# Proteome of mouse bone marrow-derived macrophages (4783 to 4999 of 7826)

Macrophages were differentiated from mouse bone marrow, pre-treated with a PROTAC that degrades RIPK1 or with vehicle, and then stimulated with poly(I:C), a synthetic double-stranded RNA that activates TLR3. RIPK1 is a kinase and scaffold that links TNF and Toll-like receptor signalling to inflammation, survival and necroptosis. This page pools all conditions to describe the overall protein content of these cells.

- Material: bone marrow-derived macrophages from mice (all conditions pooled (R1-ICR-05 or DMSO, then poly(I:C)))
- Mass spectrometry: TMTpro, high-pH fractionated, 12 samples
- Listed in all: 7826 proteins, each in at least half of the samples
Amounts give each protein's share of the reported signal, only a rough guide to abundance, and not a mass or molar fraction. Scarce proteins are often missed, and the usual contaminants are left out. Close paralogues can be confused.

Rank	Gene	Accession	Description	Abundance (ppm)
4783	Atp6v0a2	P15920	V-type proton ATPase 116 kDa subunit a 2	39
4784	Acot2	Q9QYR9	Acyl-coenzyme A thioesterase 2, mitochondrial	39
4785	Apobec1	P51908	C->U-editing enzyme APOBEC-1	39
4786	Irf2	P23906	Interferon regulatory factor 2	38
4787	Gnptg	Q6S5C2	N-acetylglucosamine-1-phosphotransferase subunit gamma	38
4788	Samtor	Q8BXK4	S-adenosylmethionine sensor upstream of mTORC1	38
4789	Mtf2	Q02395	Metal-response element-binding transcription factor 2	38
4790	Qtrt2	B8ZXI1	Queuine tRNA-ribosyltransferase accessory subunit 2	38
4791	Cnot6l	Q8VEG6	CCR4-NOT transcription complex subunit 6-like	38
4792	Ppp1r13l	Q5I1X5	RelA-associated inhibitor	38
4793	Polr2g	P62488	DNA-directed RNA polymerase II subunit RPB7	38
4794	Pole2	O54956	DNA polymerase epsilon subunit 2	38
4795	Csrp2	P97314	Cysteine and glycine-rich protein 2	38
4796	Rtp4	Q9ER80	Receptor-transporting protein 4	38
4797	Wars2	Q9CYK1	Tryptophan--tRNA ligase, mitochondrial	38
4798	Orc2	Q60862	Origin recognition complex subunit 2	38
4799	Polr2l	P62876	DNA-directed RNA polymerases I, II, and III subunit RPABC5	38
4800	Kdm4a	Q8BW72	Lysine-specific demethylase 4A	38
4801	Ophn1	Q99J31	Oligophrenin-1	38
4802	Fabp3	P11404	Fatty acid-binding protein, heart	38
4803	Tubgcp5	Q8BKN5	Gamma-tubulin complex component 5	38
4804	Flvcr1	B2RXV4	Choline/ethanolamine transporter FLVCR1	38
4805	Ndst2	P52850	Bifunctional heparan sulfate N-deacetylase/N-sulfotransferase 2	38
4806	Arl6ip4	Q9JM93	ADP-ribosylation factor-like protein 6-interacting protein 4	38
4807	Nacc1	Q7TSZ8	Nucleus accumbens-associated protein 1	38
4808	Neil3	Q8K203	Endonuclease 8-like 3	38
4809	Rubcn	Q80U62	Run domain Beclin-1-interacting and cysteine-rich domain-containing protein	38
4810	Tmem109	Q3UBX0	Voltage-gated monoatomic cation channel TMEM109	38
4811	Rhoc	Q62159	Rho-related GTP-binding protein RhoC	38
4812	Prkca	P20444	Protein kinase C alpha type	38
4813	Stx16	Q8BVI5	Syntaxin-16	38
4814	Cdk19	Q8BWD8	Cyclin-dependent kinase 19	38
4815	Cfap418	Q3UJP5	Cilia- and flagella-associated protein 418	38
4816	Mrps18b	Q99N84	Small ribosomal subunit protein mS40	38
4817	Ndufb7	Q9CR61	NADH dehydrogenase [ubiquinone] 1 beta subcomplex subunit 7	38
4818	Cpeb4	Q7TN98	Cytoplasmic polyadenylation element-binding protein 4	38
4819	Dynlt1	P51807	Dynein light chain Tctex-type 1	38
4820	Rsrc1	Q9DBU6	Serine/Arginine-related protein 53	38
4821	Fkbp7	O54998	Peptidyl-prolyl cis-trans isomerase FKBP7	38
4822	Phf23	Q8BSN5	PHD finger protein 23	38
4823	Sde2	Q8K1J5	Splicing regulator SDE2	38
4824	Wdr55	Q9CX97	WD repeat-containing protein 55	38
4825	Man2a2	Q8BRK9	Alpha-mannosidase 2x	38
4826	Ccdc61	Q3UJV1	Centrosomal protein CCDC61	38
4827	Rbks	Q8R1Q9	Ribokinase	38
4828	Camlg	P49070	Guided entry of tail-anchored proteins factor CAMLG	38
4829	Atg4b	Q8BGE6	Cysteine protease ATG4B	38
4830	Rab5if	Q9CQT9	GEL complex subunit OPTI	38
4831	Fdx1	P46656	Adrenodoxin, mitochondrial	38
4832	Gpn1	Q8VCE2	GPN-loop GTPase 1	38
4833	Tipin	Q91WA1	TIMELESS-interacting protein	38
4834	Top3b	Q9Z321	DNA topoisomerase 3-beta-1	38
4835	Tbc1d23	Q8K0F1	TBC1 domain family member 23	38
4836	Q8R3Y5	Q8R3Y5	Uncharacterized protein C19orf47 homolog	38
4837	Nr2c2	P49117	Nuclear receptor subfamily 2 group C member 2	38
4838	Sipa1l3	G3X9J0	Signal-induced proliferation-associated 1-like protein 3	38
4839	Lrrc41	Q8K1C9	Leucine-rich repeat-containing protein 41	38
4840	Sf3b6	P59708	Splicing factor 3B subunit 6	38
4841	Smpd2	O70572	Sphingomyelin phosphodiesterase 2	38
4842	Med27	Q9DB40	Mediator of RNA polymerase II transcription subunit 27	38
4843	Haus5	Q9D786	HAUS augmin-like complex subunit 5	38
4844	Rcbtb1	Q6NXM2	RCC1 and BTB domain-containing protein 1	38
4845	Ubl7	Q91W67	Ubiquitin-like protein 7	38
4846	Wdr45b	Q9CR39	WD repeat domain phosphoinositide-interacting protein 3	38
4847	Otud7b	B2RUR8	OTU domain-containing protein 7B	38
4848	B3glct	Q8BHT6	Beta-1,3-glucosyltransferase	37
4849	Phf8	Q80TJ7	Histone lysine demethylase PHF8	37
4850	Tab2	Q99K90	TGF-beta-activated kinase 1 and MAP3K7-binding protein 2	37
4851	Saraf	Q8R3Q0	Store-operated calcium entry-associated regulatory factor	37
4852	Ggps1	Q9WTN0	Geranylgeranyl pyrophosphate synthase	37
4853	Gid4	Q9CPY6	Glucose-induced degradation protein 4 homolog	37
4854	Kiaa1671	Q8BRV5	Uncharacterized protein KIAA1671	37
4855	Cdc34	Q8CFI2	Ubiquitin-conjugating enzyme E2 R1	37
4856	Nhsl2	B1AXH1	NHS-like protein 2	37
4857	Aldh1l2	Q8K009	Mitochondrial 10-formyltetrahydrofolate dehydrogenase	37
4858	U2af1l4	Q8BGJ9	Splicing factor U2AF 26 kDa subunit	37
4859	Sp2	Q9D2H6	Transcription factor Sp2	37
4860	Slbp	P97440	Histone RNA hairpin-binding protein	37
4861	Nrf1	Q9WU00	Nuclear respiratory factor 1	37
4862	Selenoo	Q9DBC0	Protein adenylyltransferase SelO, mitochondrial	37
4863	Nfatc2ip	O09130	NFATC2-interacting protein	37
4864	Ercc2	O08811	General transcription and DNA repair factor IIH helicase subunit XPD	37
4865	Cdc42bpg	Q80UW5	Serine/threonine-protein kinase MRCK gamma	37
4866	Apoo	Q9DCZ4	MICOS complex subunit Mic26	37
4867	Egln1	Q91YE3	Egl nine homolog 1	37
4868	Serinc3	Q9QZI9	Serine incorporator 3	37
4869	Bloc1s3	Q5U5M8	Biogenesis of lysosome-related organelles complex 1 subunit 3	37
4870	Tbc1d24	Q3UUG6	TBC1 domain family member 24	37
4871	Atp11b	Q6DFW5	Phospholipid-transporting ATPase IF	37
4872	Kat8	Q9D1P2	Histone acetyltransferase KAT8	37
4873	Ripor1	Q68FE6	Rho family-interacting cell polarization regulator 1	37
4874	Ccna2	P51943	Cyclin-A2	37
4875	Pkd2	O35245	Polycystin-2	37
4876	Dcaf7	P61963	DDB1- and CUL4-associated factor 7	37
4877	Tmem205	Q91XE8	Transmembrane protein 205	37
4878	Elane	Q3UP87	Neutrophil elastase	37
4879	Trmt112	Q9DCG9	Multifunctional methyltransferase subunit TRM112-like protein	37
4880	Cebpa	P53566	CCAAT/enhancer-binding protein alpha	37
4881	Sfxn2	Q925N2	Sideroflexin-2	37
4882	Nck2	O55033	Cytoplasmic protein NCK2	37
4883	Ap4e1	Q80V94	AP-4 complex subunit epsilon-1	37
4884	Nemp1	Q6ZQE4	Nuclear envelope integral membrane protein 1	37
4885	Dop1a	Q8BL99	Protein DOP1A	37
4886	Glipr1	Q9CWG1	Glioma pathogenesis-related protein 1	37
4887	Abitram	Q80ZQ9	Protein Abitram	37
4888	Dus2	Q9D7B1	tRNA-dihydrouridine(20) synthase [NAD(P)+]-like	37
4889	Prag1	Q571I4	Inactive tyrosine-protein kinase PRAG1	37
4890	Pank2	Q7M753	Pantothenate kinase 2, mitochondrial	37
4891	Mrrf	Q9D6S7	Ribosome-recycling factor, mitochondrial	37
4892	Pomk	Q3TUA9	Protein O-mannose kinase	37
4893	Fam118b	Q8C569	Protein FAM118B	37
4894	Pacc1	Q9D771	Proton-activated chloride channel	37
4895	Rmdn3	Q3UJU9	Regulator of microtubule dynamics protein 3	37
4896	Slc2a3	P32037	Solute carrier family 2, facilitated glucose transporter member 3	37
4897	Lyrm4	Q8K215	LYR motif-containing protein 4	37
4898	Arsk	Q9D2L1	Arylsulfatase K	37
4899	Arf2	Q8BSL7	ADP-ribosylation factor 2	37
4900	Map3k11	Q80XI6	Mitogen-activated protein kinase kinase kinase 11	37
4901	Mettl3	Q8C3P7	N(6)-adenosine-methyltransferase catalytic subunit METTL3	37
4902	Ndufb11	O09111	NADH dehydrogenase [ubiquinone] 1 beta subcomplex subunit 11, mitochondrial	36
4903	Atf3	Q60765	Cyclic AMP-dependent transcription factor ATF-3	36
4904	Abhd11	Q8K4F5	sn-1-specific diacylglycerol lipase ABHD11	36
4905	Hs2st1	Q8R3H7	Heparan sulfate 2-O-sulfotransferase 1	36
4906	Slc39a10	Q6P5F6	Zinc transporter ZIP10	36
4907	Clcn3	P51791	H(+)/Cl(-) exchange transporter 3	36
4908	Eif1a	Q60872	Eukaryotic translation initiation factor 1A	36
4909	Ifngr1	P15261	Interferon gamma receptor 1	36
4910	Fmc1	Q9CR13	Protein FMC1 homolog	36
4911	Xylb	Q3TNA1	Xylulose kinase	36
4912	Zfx	P17012	Zinc finger X-chromosomal protein	36
4913	Mtres1	Q9CQF4	Mitochondrial transcription rescue factor 1	36
4914	Mafb	P54841	Transcription factor MafB	36
4915	Ssr2	Q9CPW5	Translocon-associated protein subunit beta	36
4916	Dda1	Q9D9Z5	DET1- and DDB1-associated protein 1	36
4917	Ibtk	Q6ZPR6	Inhibitor of Bruton tyrosine kinase	36
4918	Dpp8	Q80YA7	Dipeptidyl peptidase 8	36
4919	Taf6l	Q8R2K4	TAF6-like RNA polymerase II p300/CBP-associated factor-associated factor 65 kDa subunit 6L	36
4920	Dph2	Q9CR25	2-(3-amino-3-carboxypropyl)histidine synthase subunit 2	36
4921	Tcf20	Q9EPQ8	Transcription factor 20	36
4922	Pdcd4	Q61823	Programmed cell death protein 4	36
4923	Ggta1	P23336	N-acetyllactosaminide alpha-1,3-galactosyltransferase	36
4924	Tango2	P54797	Transport and Golgi organization 2 homolog	36
4925	Dcaf11	Q91VU6	DDB1- and CUL4-associated factor 11	36
4926	Polr2i	P60898	DNA-directed RNA polymerase II subunit RPB9	36
4927	Galnt6	Q8C7U7	Polypeptide N-acetylgalactosaminyltransferase 6	36
4928	Zmiz1	Q6P1E1	Zinc finger MIZ domain-containing protein 1	36
4929	Crbn	Q8C7D2	Protein cereblon	36
4930	Mrps11	Q9DCA2	Small ribosomal subunit protein uS11m	36
4931	Ppcs	Q8VDG5	Phosphopantothenate--cysteine ligase	36
4932	Fut11	Q8BHC9	GDP-fucose protein O-fucosyltransferase 4	36
4933	Ube2f	Q9CY34	NEDD8-conjugating enzyme UBE2F	36
4934	Custos	Q3UY34	Protein CUSTOS	36
4935	Dnajb6	O54946	DnaJ homolog subfamily B member 6	36
4936	Smg5	Q6ZPY2	Nonsense-mediated mRNA decay factor SMG5	36
4937	Lacc1	Q8BZT9	Purine nucleoside phosphorylase LACC1	36
4938	Mrpl53	Q9D1H8	Large ribosomal subunit protein mL53	36
4939	Rab22a	P35285	Ras-related protein Rab-22A	36
4940	Trappc6b	Q9D289	Trafficking protein particle complex subunit 6B	36
4941	Mtmr14	Q8VEL2	Phosphatidylinositol-3,5-bisphosphate 3-phosphatase MTMR14	36
4942	Peds1	Q99LQ7	Plasmanylethanolamine desaturase 1	36
4943	Eif2ak4	Q9QZ05	eIF-2-alpha kinase GCN2	36
4944	Creb1	Q01147	Cyclic AMP-responsive element-binding protein 1	36
4945	Trappc14	Q3UTZ3	Trafficking protein particle complex subunit 14	36
4946	Rbm45	Q8BHN5	RNA-binding protein 45	35
4947	Prelid1	Q8R107	PRELI domain-containing protein 1, mitochondrial	35
4948	Trappc2l	Q9JME7	Trafficking protein particle complex subunit 2-like protein	35
4949	Brwd1	Q921C3	Bromodomain and WD repeat-containing protein 1	35
4950	Qtrt1	Q9JMA2	Queuine tRNA-ribosyltransferase catalytic subunit 1	35
4951	LRWD1	Q8BUI3	Leucine-rich repeat and WD repeat-containing protein 1	35
4952	Uqcr10	Q8R1I1	Cytochrome b-c1 complex subunit 9	35
4953	Samd1	D3YXK1	Sterile alpha motif domain-containing protein 1	35
4954	Filip1l	Q6P6L0	Filamin A-interacting protein 1-like	35
4955	Fmnl2	A2APV2	Formin-like protein 2	35
4956	Nf2	P46662	Merlin	35
4957	Stard7	Q8R1R3	StAR-related lipid transfer protein 7, mitochondrial	35
4958	Arhgap21	Q6DFV3	Rho GTPase-activating protein 21	35
4959	Taf12	Q8VE65	Transcription initiation factor TFIID subunit 12	35
4960	Akna	Q80VW7	Microtubule organization protein AKNA	35
4961	Phax	Q9JJT9	Phosphorylated adapter RNA export protein	35
4962	Pitpnc1	Q8K4R4	Cytoplasmic phosphatidylinositol transfer protein 1	35
4963	Cisd3	B1AR13	CDGSH iron-sulfur domain-containing protein 3, mitochondrial	35
4964	Slc44a1	Q6X893	Choline transporter-like protein 1	35
4965	Coa6	Q8BGD8	Cytochrome c oxidase assembly factor 6 homolog	35
4966	Arb2a	Q3TNH5	Cotranscriptional regulator ARB2A	35
4967	Psd3	Q2PFD7	PH and SEC7 domain-containing protein 3	35
4968	Cdc123	Q8CII2	Translation initiation factor eIF2 assembly protein	35
4969	Dsn1	Q9CYC5	Kinetochore-associated protein DSN1 homolog	35
4970	Aldh1a2	Q62148	Retinal dehydrogenase 2	35
4971	Mrpl27	Q99N92	Large ribosomal subunit protein bL27m	35
4972	Loxl3	Q9Z175	Lysyl oxidase homolog 3	35
4973	Paip2	Q9D6V8	Polyadenylate-binding protein-interacting protein 2	35
4974	Ergic2	Q9CR89	Endoplasmic reticulum-Golgi intermediate compartment protein 2	35
4975	Prkrip1	Q9CWV6	PRKR-interacting protein 1	35
4976	Nkiras2	Q9CR56	NF-kappa-B inhibitor-interacting Ras-like protein 2	35
4977	Kdm5a	Q3UXZ9	Lysine-specific demethylase 5A	35
4978	Washc3	Q9CR27	WASH complex subunit 3	35
4979	Tent4b	Q68ED3	Terminal nucleotidyltransferase 4B	35
4980	Hmbox1	Q8BJA3	Homeobox-containing protein 1	35
4981	Slc7a1	Q09143	High affinity cationic amino acid transporter 1	35
4982	Serhl	Q9EPB5	Serine hydrolase-like protein	35
4983	Slc30a5	Q8R4H9	Proton-coupled zinc antiporter SLC30A5	35
4984	Katnb1	Q8BG40	Katanin p80 WD40 repeat-containing subunit B1	35
4985	Sharpin	Q91WA6	Sharpin	35
4986	Igf1r	Q60751	Insulin-like growth factor 1 receptor	35
4987	Aven	Q9D9K3	Cell death regulator Aven	35
4988	Ccl9	P51670	C-C motif chemokine 9	35
4989	Rgs3	Q9DC04	Regulator of G-protein signaling 3	35
4990	Znf592	Q8BHZ4	Zinc finger protein 592	35
4991	Col4a1	P02463	Collagen alpha-1(IV) chain	35
4992	Myo9a	Q8C170	Unconventional myosin-IXa	35
4993	N4bp1	Q6A037	NEDD4-binding protein 1	35
4994	Mitf	Q08874	Microphthalmia-associated transcription factor	35
4995	Q9D937	Q9D937	Uncharacterized protein C11orf98 homolog	35
4996	Frmd4a	Q8BIE6	FERM domain-containing protein 4A	35
4997	Rex1bd	Q9CYZ6	Required for excision 1-B domain-containing protein	35
4998	Nfatc1	O88942	Nuclear factor of activated T-cells, cytoplasmic 1	35
4999	Degs1	O09005	Sphingolipid delta(4)-desaturase DES1	35